Caenorhabditis elegans Matrin-type domain-containing protein (CELE_T13H5.4)

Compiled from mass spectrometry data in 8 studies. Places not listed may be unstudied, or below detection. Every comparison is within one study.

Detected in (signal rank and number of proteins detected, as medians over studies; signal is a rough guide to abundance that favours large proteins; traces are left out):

- whole organism — rank 1700 of 4100 (2 studies, 1600 to 1700)
- young adult — rank 1900 of 5200 (2 studies, 1800 to 1900)
- larva — rank 1900 of 3300 (1 study)
- dauer larva — rank 1900 of 3100 (1 study)
- whole body — rank 2500 of 5100 (2 studies, 2400 to 2600)

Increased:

- added Sip1 vs no added chaperone [insoluble fraction of lysate from non-synchronized hsp-17 deletion Caenorhabditis elegans heated at 37 °C]: 5.1× (n=4)

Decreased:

- added Hsp16.2 vs no added chaperone [insoluble fraction of lysate from non-synchronized hsp-17 deletion Caenorhabditis elegans heated at 37 °C]: 3.3× (n=4)

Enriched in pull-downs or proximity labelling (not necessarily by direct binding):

- Sip1 pull-down vs pre-immune serum control, at 37 °C [antiserum co-immunoprecipitations from lysate of mixed-stage Caenorhabditis elegans worms]: 4.4× (n=3)
- Hsp16.2 pull-down vs pre-immune serum control, at 37 °C [antiserum co-immunoprecipitations from lysate of mixed-stage Caenorhabditis elegans worms]: 4× (n=3)